# Anionic metabolites of the mouse fetal heart at embryonic day 10.5, negative-ion HILIC LC-MS

Hearts were taken from mouse fetuses at embryonic day 10.5, carried by wild-type dams with normal blood glucose. Before dissection, each dam was fasted overnight and then infused with 13C-labelled glucose for three hours. Extracts were analysed by HILIC chromatography with negative-ion mass spectrometry to capture organic acids, sugar phosphates and nucleotides.

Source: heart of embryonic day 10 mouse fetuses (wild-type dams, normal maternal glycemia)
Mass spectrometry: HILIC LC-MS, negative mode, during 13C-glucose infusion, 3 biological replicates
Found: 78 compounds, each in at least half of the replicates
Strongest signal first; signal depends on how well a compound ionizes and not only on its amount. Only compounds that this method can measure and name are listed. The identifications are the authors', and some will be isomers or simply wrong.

1. Taurine
2. Lactic acid
3. Glutamic acid
4. Oleic acid
5. Phosphate
6. Aspartic acid
7. Lauric acid
8. Glutamine
9. Malic acid
10. Phosphoethanolamine
11. 2-Hydroxyglutaric acid
12. UDP-N-acetylglucosamine
13. Phosphocreatine
14. Glutathione
15. AMP
16. Glutathione disulfide
17. Succinic acid
18. cis-Aconitic acid
19. Tyrosine
20. Histidine
21. 2-Oxoglutaric acid
22. Glucose 6-phosphate
23. Xylonic acid
24. Hypotaurine
25. Quinolinic acid
26. N-Acetylglutamic acid
27. Tryptophan
28. Uric acid
29. Citric acid or Isocitric acid
30. Fructose
31. Glycerol 3-phosphate
32. Fumaric acid
33. Pyruvic acid
34. Arachidic acid
35. ATP
36. UDP-glucuronic acid
37. Fructose 1-phosphate
38. UMP
39. ADP
40. Dihydroxyacetone phosphate
41. CDP-ethanolamine
42. GMP
43. N-Acetylglucosamine phosphate
44. Sedoheptulose 7-phosphate
45. Carbamoylaspartic acid
46. Sorbitol
47. dTMP
48. Phosphoglyceric acid
49. Phosphoenolpyruvic acid
50. Pentose phosphate
51. UDP
52. UTP
53. CMP
54. Glycineamide ribonucleotide
55. Xylulose
56. IMP
57. Guanosine
58. Argininosuccinic acid
59. NADH — detected in 2 of 3
60. Dihydroorotic acid
61. S-(2-Succinyl)cysteine
62. Anthranilic acid
63. S-(1,2-Dicarboxyethyl)glutathione
64. dAMP
65. GDP
66. S-Adenosylhomocysteine
67. Acetyl-CoA
68. CTP
69. CDP
70. Phosphoserine
71. GTP
72. dTTP
73. Cystine
74. NADPH
75. XMP
76. Phosphoribosylamine
77. 6-Phosphogluconic acid
78. dCTP — detected in 2 of 3

Taurine, lactate and glutamate stand out among the polar anions. This is consistent with the embryonic heart relying heavily on glycolysis, and with taurine's known abundance in cardiac tissue. Labile nucleotides such as ATP appear low and may partly reflect degradation during handling.